Title: Ovis aries Aldose 1-epimerase (JEQ12_014036)

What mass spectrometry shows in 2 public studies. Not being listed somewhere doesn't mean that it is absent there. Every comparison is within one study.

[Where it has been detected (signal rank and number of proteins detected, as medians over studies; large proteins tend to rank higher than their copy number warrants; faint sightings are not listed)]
* liver: no. 190 of 4800 (1 study)

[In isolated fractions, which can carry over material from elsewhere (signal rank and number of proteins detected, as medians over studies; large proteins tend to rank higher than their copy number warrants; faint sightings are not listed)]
* amniotic epithelial cells, microvesicle-depleted culture medium: no. 320 of 2100 (1 study)
* amniotic epithelial cells, culture medium: no. 680 of 2400 (1 study)